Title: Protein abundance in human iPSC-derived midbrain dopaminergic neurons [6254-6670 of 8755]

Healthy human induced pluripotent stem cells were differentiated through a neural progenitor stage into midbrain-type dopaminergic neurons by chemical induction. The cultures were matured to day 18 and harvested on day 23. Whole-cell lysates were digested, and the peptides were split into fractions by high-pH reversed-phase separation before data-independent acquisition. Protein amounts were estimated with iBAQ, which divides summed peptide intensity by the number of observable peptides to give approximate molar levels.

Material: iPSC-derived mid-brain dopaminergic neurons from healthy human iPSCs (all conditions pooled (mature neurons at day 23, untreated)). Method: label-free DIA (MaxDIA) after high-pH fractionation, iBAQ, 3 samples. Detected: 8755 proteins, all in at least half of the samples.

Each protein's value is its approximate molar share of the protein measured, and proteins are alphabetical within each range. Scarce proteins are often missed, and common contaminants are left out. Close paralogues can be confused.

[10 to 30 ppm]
• ABHD4
• ACOT1/ACOT2/ACOT6
• ADCY6
• ADCY9
• AKAP10
• ALG10/ALG10B
• ALG12
• ANKRD45
• APAF1
• ARHGEF17
• ATAD2B
• BAG3
• BAP1
• BTD
• CBFB
• CBX6
• CCDC136
• CCDC80
• CECR2
• CEP68
• CFAP36
• CHAT
• CIZ1
• CRB2
• CTSF
• DDX10
• DENND5B
• DEPDC5
• DGAT2
• DGCR2
• DNAAF9
• DPY19L3
• DYNC2LI1
• DYRK1B
• ELAC1
• ELFN2
• EP300
• EPHA4
• EPM2A
• EXOSC7
• F8A1
• FAM185A
• FAM89B
• FASTKD5
• FBXW7
• FCHSD1
• FGGY
• FHIP1B
• FMN2
• FOXRED2
• FXYD6
• GALNT11
• GAREM1
• GFER
• GNPNAT1
• GTF2E2
• GTF2H1
• GTF2H2C/GTF2H2
• GTPBP10
• GUSB
• HCN2
• HMGCR
• HOMER2
• IDUA
• IFT70B
• IFT88
• IMPA2
• INF2
• INTS2
• IQSEC2
• ITGA7
• JAK2
• JAKMIP3
• JRKL
• KCT2
• KCTD1
• KCTD10
• KDM5A
• KIAA1671
• KLF12
• LATS1
• LEO1
• LPIN1
• LRRTM1
• MAPK8IP2
• MCUR1
• MED16
• MFSD9
• MNS1
• MOB2
• MRPL40
• MT1X/MT1G/MT2A/…
• MTMR12
• MUL1
• MYO1E
• MYO9A
• MZT2A
• NAF1
• NFATC2IP
• NHLRC3
• NLRP2
• NOL9
• NR2C2AP
• NSMAF
• NSMCE4A
• NTAQ1
• NTRK3
• ONECUT1
• OSBPL10
• PANK2
• PEX2
• PEX6
• PHACTR3
• PHACTR4
• PHETA1
• PHF6
• PIAS4
• PIGO
• PIGQ
• PIK3C2A
• PKP2
• PLEKHG2
• PLPP1
• PMS2
• PNMA8B
• POLE4
• POLR1E
• POMGNT1
• PPFIA1
• PPP1R12C
• PRKD1
• PRTFDC1
• PYROXD1
• R3HCC1
• RANBP10
• RB1
• RBM4
• RC3H2
• RCBTB2
• RFX7
• RFXANK
• RMND5A
• RND3
• RNF139
• RTKN
• SAMD11
• SAR1B
• SARAF
• SERPINB5
• SERPINB8
• SFXN2
• SH3PXD2A
• SH3TC1
• SINHCAF
• SLC15A4
• SLC23A2
• SLC25A23
• SLC38A10
• SLITRK3
• SNUPN
• SNX14
• SNX8
• SOWAHA
• ST8SIA2
• STARD10
• SYN2
• TBC1D4
• TMEM101
• TOP3A
• TOX2
• TPGS2
• TRMT2A
• TTC14
• UBXN4
• UHRF1
• URB1
• USP22
• USP25
• UTP20
• WBP4
• WHR1
• WSCD1
• WWP2
• ZBED1
• ZBED4
• ZFHX2
• ZKSCAN1
• ZKSCAN8
• ZNF516
• ZNF91

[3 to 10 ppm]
• ABCB9
• ABCC10
• AGO4
• AGPAT2
• ALK
• AP1G2
• AREL1
• ARHGAP44
• ARHGEF1
• ARSK
• ATF2
• ATF6B
• ATM
• AVEN
• BACH1
• BAG4
• BCL7C
• BCL9L
• BCOR
• BLTP3A
• BRIX1
• BRWD3
• BTN2A1/BTN2A2
• CABIN1
• CALCB
• CARD10
• CBLB
• CBLL1
• CCDC174
• CCDC85C
• CDAN1
• CELSR1
• CENATAC
• CENPB
• CEP120
• CEP131
• CKM
• CLUAP1
• CNOT6
• COL4A1
• COX11
• CTU2
• CUL7
• CUX1
• CWC25
• CYTH3
• DEFA3/DEFA1
• DENND5A
• DOHH
• DOP1A
• DTNBP1
• DXO
• EFR3A
• EHD4
• ENTR1
• ESF1
• ETFRF1
• EVI5
• FAM167A
• FAM210B
• FAM53C
• FAM83C
• FBXO10
• FGD1
• FHL3
• FLRT1
• FNDC3B
• GALNT17
• GCFC2
• GDPGP1
• GKAP1
• GPR155
• GTPBP2
• Uncharacterized protein (H0Y980)
• HCN3
• HDAC3
• HMCES
• HNMT
• HSF1
• HTR3A
• IFT46
• ING3
• INPP4B
• INTS15
• ITGA2
• KAZN
• LACTB2
• LACTBL1
• LBX1
• LIN7B
• LIN9
• LPIN2
• LPP
• LRRC73
• LRRFIP2
• MAP2K3
• MAP2K5
• MARF1
• MCC
• MDM1
• MED1
• MED28
• METTL15/METTL15P1
• MOGAT3
• MRPL34
• MTERF3
• N4BP3
• NADK
• NBDY
• NDFIP2
• NDST2
• NEDD4
• NFKBIE
• NHEJ1
• NOC3L
• NPRL2
• NRP1
• NUB1
• NYAP2
• P3H2
• PACSIN1
• PAN2
• PANK1
• PASK
• PATZ1
• PCBP3
• PCK2
• PDIK1L
• PDLIM3
• PHRF1
• PIK3CD
• PKP1
• PLCXD3
• PLEKHA3
• PLEKHO2
• PLPP7
• PNISR
• POGLUT3
• POLG
• PPIP5K1
• PPP1R16A
• PPP1R3E
• PRAG1
• PRDM2
• PRKD2
• PROB1
• PROCR
• PSMB9
• PSMD10
• PTPDC1
• PTPN13
• PTPRZ1
• RAPGEF4
• RASA2
• RFX4
• RIMS4
• RNF113A
• RNF167
• RNF41
• RUSC2
• SAMTOR
• SCD
• SCLY
• SEC31B
• SENP5
• SEZ6
• SIRT1
• SLC12A4
• SLC16A10
• SLC17A5
• SLC25A26
• SLC37A3
• SLITRK5
• SMYD4
• SNAP47
• SNPH
• SNRK
• SPDL1
• SPECC1
• SPINDOC
• SPNS1
• SPPL2B
• SSNA1
• ST3GAL5
• STK11
• STK38L
• SUCO
• SYT16
• TACC2
• TAF1C
• TAF2
• TAF6
• TAF8
• TANGO6
• TBC1D25
• TDRP
• TEAD1/TEAD3
• TMEM104
• TMEM161B
• TMEM184B
• TMEM222
• TMEM63C
• TNRC6C
• TOP2A
• TP53INP2
• TRIM25
• TRIM41
• TRIOBP
• UBE2S
• UBR7
• UNK
• USP34
• VAX1/VAX2
• WFS1
• ZBED5
• ZBTB16
• ZBTB2
• ZBTB9
• ZDHHC5
• ZEB1
• ZFP91
• ZFYVE21
• ZNF503
• ZNF521
• ZNF536
• ZNF593
• ZNF655